NCU08943, 3-oxoacyl-(Acyl-carrier-protein) reductase in Neurospora crassa

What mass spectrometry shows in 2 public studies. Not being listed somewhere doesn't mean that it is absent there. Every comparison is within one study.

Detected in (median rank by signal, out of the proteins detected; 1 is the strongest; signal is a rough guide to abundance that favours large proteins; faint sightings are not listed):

• conidia [#2100 of 3600 (1 study)]
• mycelium [#2200 of 3600 (1 study)]
• cultured cells [#2300 of 3600 (1 study)]